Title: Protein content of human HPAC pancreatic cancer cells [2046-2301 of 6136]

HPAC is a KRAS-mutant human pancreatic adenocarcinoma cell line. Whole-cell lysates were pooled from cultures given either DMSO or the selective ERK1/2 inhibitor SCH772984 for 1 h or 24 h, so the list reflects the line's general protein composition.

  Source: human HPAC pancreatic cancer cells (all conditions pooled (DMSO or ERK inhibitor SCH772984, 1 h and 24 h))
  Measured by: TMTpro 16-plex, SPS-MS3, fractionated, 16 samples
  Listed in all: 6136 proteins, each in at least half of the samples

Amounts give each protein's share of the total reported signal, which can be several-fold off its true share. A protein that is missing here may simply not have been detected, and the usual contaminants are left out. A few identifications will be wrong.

  TECR – Very-long-chain enoyl-CoA reductase	67 ppm
  SDAD1 – Protein SDA1 homolog	67 ppm
  BCAR1 – Breast cancer anti-estrogen resistance protein 1	67 ppm
  SNRPA1 – U2 small nuclear ribonucleoprotein A'	67 ppm
  GPHN – Gephyrin	67 ppm
  SMARCA1 – SWI/SNF-related matrix-associated actin-dependent regulator of chromatin subfamily A member 1	67 ppm
  GMDS – GDP-mannose 4,6 dehydratase	67 ppm
  HPCAL1/HPCA – Hippocalcin-like protein 1	67 ppm
  MIA2 – Melanoma inhibitory activity protein 2	67 ppm
  GUF1 – Translation factor GUF1, mitochondrial	67 ppm
  INTS3 – Integrator complex subunit 3	67 ppm
  RBM27 – RNA-binding protein 27	67 ppm
  PSMD9 – 26S proteasome non-ATPase regulatory subunit 9	67 ppm
  DHX16 – Pre-mRNA-splicing factor ATP-dependent RNA helicase DHX16	67 ppm
  TM9SF4 – Transmembrane 9 superfamily member 4	67 ppm
  ZNF207 – BUB3-interacting and GLEBS motif-containing protein ZNF207	67 ppm
  NEK9 – Serine/threonine-protein kinase Nek9	67 ppm
  AAAS – Aladin	67 ppm
  TACSTD2 – Tumor-associated calcium signal transducer 2	67 ppm
  STRN – Striatin	66 ppm
  UTP15 – U3 small nucleolar RNA-associated protein 15 homolog	66 ppm
  RBM42 – RNA-binding protein 42	66 ppm
  BCL2L13 – Bcl-2-like protein 13	66 ppm
  IRF2BP2 – Interferon regulatory factor 2-binding protein 2	66 ppm
  MTA1 – Metastasis-associated protein MTA1	66 ppm
  NUP85 – Nuclear pore complex protein Nup85	66 ppm
  RAB5B – Ras-related protein Rab-5B	66 ppm
  NOL7 – U3 small nucleolar RNA-associated protein NOL7	66 ppm
  CDC27 – Cell division cycle protein 27 homolog	66 ppm
  GPD1L – Glycerol-3-phosphate dehydrogenase 1-like protein	66 ppm
  RALB – Ras-related protein Ral-B	66 ppm
  MCU – Calcium uniporter protein, mitochondrial	66 ppm
  WDFY1 – WD repeat and FYVE domain-containing protein 1	66 ppm
  PRPF3 – U4/U6 small nuclear ribonucleoprotein Prp3	66 ppm
  MICAL3 – [F-actin]-monooxygenase MICAL3	66 ppm
  XAB2 – Pre-mRNA-splicing factor SYF1	66 ppm
  OCRL – Inositol polyphosphate 5-phosphatase OCRL	66 ppm
  PRAG1 – Inactive tyrosine-protein kinase PRAG1	66 ppm
  MICALL1 – MICAL-like protein 1	66 ppm
  MAP4K4 – Mitogen-activated protein kinase kinase kinase kinase 4	65 ppm
  ENO2 – Gamma-enolase	65 ppm
  UQCRFS1/UQCRFS1P1 – Cytochrome b-c1 complex subunit Rieske, mitochondrial	65 ppm
  GTF2F2 – General transcription factor IIF subunit 2	65 ppm
  STAM2 – Signal transducing adapter molecule 2	65 ppm
  GNL2 – Nucleolar GTP-binding protein 2	65 ppm
  UBE2D3/UBE2D2 – Ubiquitin-conjugating enzyme E2 D3	65 ppm
  LARP4B – La-related protein 4B	65 ppm
  MRPS23 – Small ribosomal subunit protein mS23	65 ppm
  KLC2 – Kinesin light chain 2	65 ppm
  MRPL40 – Large ribosomal subunit protein mL40	65 ppm
  RELA – Transcription factor p65	65 ppm
  MTX2 – Metaxin-2	65 ppm
  PACS1 – Phosphofurin acidic cluster sorting protein 1	65 ppm
  NUP88 – Nuclear pore complex protein Nup88	65 ppm
  ZC3H11A – Zinc finger CCCH domain-containing protein 11A	65 ppm
  CTSA – Lysosomal protective protein	65 ppm
  RSF1 – Remodeling and spacing factor 1	65 ppm
  BAG1 – BAG family molecular chaperone regulator 1	65 ppm
  SH3GLB2 – Endophilin-B2	65 ppm
  ANTXR2 – Anthrax toxin receptor 2	65 ppm
  YTHDF2 – YTH domain-containing family protein 2	65 ppm
  MICOS13 – MICOS complex subunit MIC13	65 ppm
  WASHC4 – WASH complex subunit 4	65 ppm
  KIF21A – Kinesin-like protein KIF21A	64 ppm
  PLPBP – Pyridoxal phosphate homeostasis protein	64 ppm
  B3GALT5 – Beta-1,3-galactosyltransferase 5	64 ppm
  PTGES – Prostaglandin E synthase	64 ppm
  SEC23IP – SEC23-interacting protein	64 ppm
  NAE1 – NEDD8-activating enzyme E1 regulatory subunit	64 ppm
  TRIP6 – Thyroid receptor-interacting protein 6	64 ppm
  MARK2 – Serine/threonine-protein kinase MARK2	64 ppm
  STUB1 – E3 ubiquitin-protein ligase CHIP	64 ppm
  PTGR2 – Prostaglandin reductase 2	64 ppm
  CTTNBP2NL – CTTNBP2 N-terminal-like protein	64 ppm
  CLTB – Clathrin light chain B	64 ppm
  TRAPPC4 – Trafficking protein particle complex subunit 4	64 ppm
  JAGN1 – Protein jagunal homolog 1	63 ppm
  SPEN – Msx2-interacting protein	63 ppm
  PSME3IP1 – PSME3-interacting protein	63 ppm
  LSR – Lipolysis-stimulated lipoprotein receptor	63 ppm
  NCOA5 – Nuclear receptor coactivator 5	63 ppm
  PON2 – Serum paraoxonase/arylesterase 2	63 ppm
  RAB21 – Ras-related protein Rab-21	63 ppm
  CPSF2 – Cleavage and polyadenylation specificity factor subunit 2	63 ppm
  STK26 – Serine/threonine-protein kinase 26	63 ppm
  CSRP1 – Cysteine and glycine-rich protein 1	63 ppm
  SLC25A10 – Mitochondrial dicarboxylate carrier	63 ppm
  PPP2CA – Serine/threonine-protein phosphatase 2A catalytic subunit alpha isoform	63 ppm
  ACAP2 – Arf-GAP with coiled-coil, ANK repeat and PH domain-containing protein 2	63 ppm
  CLPTM1 – Putative lipid scramblase CLPTM1	63 ppm
  GALNT5 – Polypeptide N-acetylgalactosaminyltransferase 5	63 ppm
  TIMM13 – Mitochondrial import inner membrane translocase subunit Tim13	63 ppm
  NSA2 – Ribosome biogenesis protein NSA2 homolog	63 ppm
  TNS3 – Tensin-3	63 ppm
  FAF1 – FAS-associated factor 1	63 ppm
  ILKAP – Integrin-linked kinase-associated serine/threonine phosphatase 2C	63 ppm
  PMPCB – Mitochondrial-processing peptidase subunit beta	63 ppm
  RBM12B – RNA-binding protein 12B	62 ppm
  BRD4 – Bromodomain-containing protein 4	62 ppm
  DCTD – Deoxycytidylate deaminase	62 ppm
  NELFE – Negative elongation factor E	62 ppm
  HNRNPH2 – Heterogeneous nuclear ribonucleoprotein H2	62 ppm
  PAXX – Protein PAXX	62 ppm
  WASHC2A – WASH complex subunit 2A	62 ppm
  RACGAP1 – Rac GTPase-activating protein 1	62 ppm
  HMGCL – Hydroxymethylglutaryl-CoA lyase, mitochondrial	62 ppm
  RAB18 – Ras-related protein Rab-18	62 ppm
  RIMOC1 – RAB7A-interacting MON1-CCZ1 complex subunit 1	62 ppm
  PNKP – Bifunctional polynucleotide phosphatase/kinase	62 ppm
  LRSAM1 – E3 ubiquitin-protein ligase LRSAM1	62 ppm
  TIGAR – Fructose-2,6-bisphosphatase TIGAR	62 ppm
  SH3BP1 – SH3 domain-binding protein 1	62 ppm
  PBDC1 – Protein PBDC1	62 ppm
  NCBP3 – Nuclear cap-binding protein subunit 3	62 ppm
  PUS7 – Pseudouridylate synthase 7 homolog	62 ppm
  TRIM16 – Tripartite motif-containing protein 16	62 ppm
  DPF2 – Zinc finger protein ubi-d4	62 ppm
  LRRC8A – Volume-regulated anion channel subunit LRRC8A	62 ppm
  VWA8 – von Willebrand factor A domain-containing protein 8	62 ppm
  TMEM245 – Transmembrane protein 245	62 ppm
  PPM1A – Protein phosphatase 1A	62 ppm
  MACROH2A2 – Core histone macro-H2A.2	62 ppm
  TXNDC9 – Thioredoxin domain-containing protein 9	62 ppm
  CASP8 – Caspase-8	62 ppm
  PTCD3 – Small ribosomal subunit protein mS39	62 ppm
  HSPA14 – Heat shock 70 kDa protein 14	62 ppm
  PRC1 – Protein regulator of cytokinesis 1	61 ppm
  YBX3 – Y-box-binding protein 3	61 ppm
  TRMT6 – tRNA (adenine(58)-N(1))-methyltransferase non-catalytic subunit TRM6	61 ppm
  ZC3H18 – Zinc finger CCCH domain-containing protein 18	61 ppm
  PAWR – PRKC apoptosis WT1 regulator protein	61 ppm
  PGRMC1 – Membrane-associated progesterone receptor component 1	61 ppm
  LARP7 – La-related protein 7	61 ppm
  FBLIM1 – Filamin-binding LIM protein 1	61 ppm
  ATP6V1D – V-type proton ATPase subunit D	61 ppm
  ATP5PB – ATP synthase peripheral stalk subunit b, mitochondrial	61 ppm
  BAG3 – BAG family molecular chaperone regulator 3	61 ppm
  SMARCD2 – SWI/SNF-related matrix-associated actin-dependent regulator of chromatin subfamily D member 2	61 ppm
  TXNRD2 – Thioredoxin reductase 2, mitochondrial	61 ppm
  UBXN4 – UBX domain-containing protein 4	61 ppm
  FTH1 – Ferritin heavy chain	61 ppm
  ATP6V1H – V-type proton ATPase subunit H	61 ppm
  LRRC40 – Leucine-rich repeat-containing protein 40	61 ppm
  ACSF2 – Medium-chain acyl-CoA ligase ACSF2, mitochondrial	61 ppm
  THOC3 – THO complex subunit 3	61 ppm
  LANCL1 – Glutathione S-transferase LANCL1	61 ppm
  RBM15 – RNA-binding protein 15	61 ppm
  PRKCA – Protein kinase C alpha type	61 ppm
  ARFGAP1 – ADP-ribosylation factor GTPase-activating protein 1	61 ppm
  SRSF10 – Serine/arginine-rich splicing factor 10	61 ppm
  NIFK – MKI67 FHA domain-interacting nucleolar phosphoprotein	61 ppm
  SH3BGRL – Adapter SH3BGRL	61 ppm
  THOC1 – THO complex subunit 1	61 ppm
  LSG1 – Large subunit GTPase 1 homolog	60 ppm
  CDCP1 – CUB domain-containing protein 1	60 ppm
  CDK5RAP3 – CDK5 regulatory subunit-associated protein 3	60 ppm
  PDCD5 – Programmed cell death protein 5	60 ppm
  PMVK – Phosphomevalonate kinase	60 ppm
  TMEM97 – Sigma intracellular receptor 2	60 ppm
  PRKACA – cAMP-dependent protein kinase catalytic subunit alpha	60 ppm
  NDUFS7 – NADH dehydrogenase [ubiquinone] iron-sulfur protein 7, mitochondrial	60 ppm
  SNRNP40 – U5 small nuclear ribonucleoprotein 40 kDa protein	60 ppm
  SDHAF2 – Succinate dehydrogenase assembly factor 2, mitochondrial	60 ppm
  CEMIP2 – Cell surface hyaluronidase CEMIP2	60 ppm
  NUDT4B – Diphosphoinositol polyphosphate phosphohydrolase NUDT4B	60 ppm
  TANC1 – Protein TANC1	60 ppm
  PLEK2 – Pleckstrin-2	60 ppm
  CWF19L1 – CWF19-like protein 1	60 ppm
  OXR1 – Oxidation resistance protein 1	60 ppm
  MRPS25 – Small ribosomal subunit protein mS25	60 ppm
  AK1 – Adenylate kinase isoenzyme 1	60 ppm
  TXN2 – Thioredoxin, mitochondrial	60 ppm
  HLTF – Helicase-like transcription factor	60 ppm
  NPM3 – Nucleoplasmin-3	60 ppm
  IPO11 – Importin-11	60 ppm
  GRHL2 – Grainyhead-like protein 2 homolog	60 ppm
  NOC3L – Nucleolar complex protein 3 homolog	60 ppm
  TNFAIP8 – Tumor necrosis factor alpha-induced protein 8	60 ppm
  ZPR1 – Zinc finger protein ZPR1	60 ppm
  TRAPPC8 – Trafficking protein particle complex subunit 8	60 ppm
  CRABP2 – Cellular retinoic acid-binding protein 2	59 ppm
  KIF20B – Kinesin-like protein KIF20B	59 ppm
  ZMYND8 – MYND-type zinc finger-containing chromatin reader ZMYND8	59 ppm
  EIF2B2 – Translation initiation factor eIF2B subunit beta	59 ppm
  FAS – Tumor necrosis factor receptor superfamily member 6	59 ppm
  PSMB8 – Proteasome subunit beta type-8	59 ppm
  SMYD5 – Protein-lysine N-trimethyltransferase SMYD5	59 ppm
  NHP2 – H/ACA ribonucleoprotein complex subunit 2	59 ppm
  TRNT1 – CCA tRNA nucleotidyltransferase 1, mitochondrial	59 ppm
  KIF23 – Kinesin-like protein KIF23	59 ppm
  PSME4 – Proteasome activator complex subunit 4	59 ppm
  ITSN2 – Intersectin-2	59 ppm
  GGNBP2 – Gametogenetin-binding protein 2	59 ppm
  PCYT2 – Ethanolamine-phosphate cytidylyltransferase	59 ppm
  FCHO2 – F-BAR domain only protein 2	59 ppm
  ATP2C1 – Calcium-transporting ATPase type 2C member 1	59 ppm
  CBR3 – Carbonyl reductase [NADPH] 3	59 ppm
  UNC93B1 – Protein unc-93 homolog B1	58 ppm
  ATXN2 – Ataxin-2	58 ppm
  ARMC6 – Armadillo repeat-containing protein 6	58 ppm
  YAP1 – Transcriptional coactivator YAP1	58 ppm
  SDCBP – Syntenin-1	58 ppm
  NECAP2 – Adaptin ear-binding coat-associated protein 2	58 ppm
  PDHA1 – Pyruvate dehydrogenase E1 component subunit alpha, somatic form, mitochondrial	58 ppm
  SUPV3L1 – ATP-dependent RNA helicase SUPV3L1, mitochondrial	58 ppm
  OXSR1 – Serine/threonine-protein kinase OSR1	58 ppm
  MAP2K1 – Dual specificity mitogen-activated protein kinase kinase 1	58 ppm
  NUP37 – Nucleoporin Nup37	58 ppm
  MORF4L2 – Mortality factor 4-like protein 2	58 ppm
  EIF2B1 – Translation initiation factor eIF2B subunit alpha	58 ppm
  MPHOSPH10 – U3 small nucleolar ribonucleoprotein protein MPP10	58 ppm
  GTF3C4 – General transcription factor 3C polypeptide 4	57 ppm
  FLOT1 – Flotillin-1	57 ppm
  AFG2A – ATPase family gene 2 protein homolog A	57 ppm
  SLC4A7 – Sodium bicarbonate cotransporter 3	57 ppm
  TLE3 – Transducin-like enhancer protein 3	57 ppm
  POLR1E – DNA-directed RNA polymerase I subunit RPA49	57 ppm
  ARID1B – AT-rich interactive domain-containing protein 1B	57 ppm
  CNOT3 – CCR4-NOT transcription complex subunit 3	57 ppm
  TMED5 – Transmembrane emp24 domain-containing protein 5	57 ppm
  NCSTN – Nicastrin	57 ppm
  POLD1 – DNA polymerase delta catalytic subunit	57 ppm
  SEC62 – Translocation protein SEC62	57 ppm
  BCAT2 – Branched-chain-amino-acid aminotransferase, mitochondrial	57 ppm
  COBLL1 – Cordon-bleu protein-like 1	57 ppm
  AKAP8 – A-kinase anchor protein 8	57 ppm
  NDRG3 – Protein NDRG3	57 ppm
  CLPP – ATP-dependent Clp protease proteolytic subunit, mitochondrial	57 ppm
  RRP1B – Ribosomal RNA processing protein 1 homolog B	57 ppm
  SPCS3 – Signal peptidase complex subunit 3	57 ppm
  WASL – Actin nucleation-promoting factor WASL	57 ppm
  ERBB2 – Receptor tyrosine-protein kinase erbB-2	57 ppm
  PAFAH1B2 – Platelet-activating factor acetylhydrolase IB subunit alpha2	57 ppm
  PPAN – Suppressor of SWI4 1 homolog	57 ppm
  RIPK1 – Receptor-interacting serine/threonine-protein kinase 1	57 ppm
  ARHGEF16 – Rho guanine nucleotide exchange factor 16	57 ppm
  ALDH16A1 – Aldehyde dehydrogenase family 16 member A1	57 ppm
  RBBP9 – Serine hydrolase RBBP9	56 ppm
  ARHGEF2 – Rho guanine nucleotide exchange factor 2	56 ppm
  USP8 – Ubiquitin carboxyl-terminal hydrolase 8	56 ppm
  MIPEP – Mitochondrial intermediate peptidase	56 ppm
  EXOSC2 – Exosome complex component RRP4	56 ppm
  MRPL20 – Large ribosomal subunit protein bL20m	56 ppm
  ZNF532 – Zinc finger protein 532	56 ppm
  ACP1 – Low molecular weight phosphotyrosine protein phosphatase	56 ppm
  RAB8A – Ras-related protein Rab-8A	56 ppm
  AP1G2 – AP-1 complex subunit gamma-like 2	56 ppm
  VPS13A – Intermembrane lipid transfer protein VPS13A	56 ppm
  MRPL45 – Large ribosomal subunit protein mL45	56 ppm
  PRP4K – Serine/threonine-protein kinase PRP4 homolog	56 ppm
  ARHGAP12 – Rho GTPase-activating protein 12	56 ppm
  HACD2 – Very-long-chain (3R)-3-hydroxyacyl-CoA dehydratase 2	56 ppm
  B4GALT1 – Beta-1,4-galactosyltransferase 1	56 ppm
  OS9 – Protein OS-9	56 ppm
  NCK1 – SH2/SH3 adapter protein NCK1	56 ppm
  CSK – Tyrosine-protein kinase CSK	56 ppm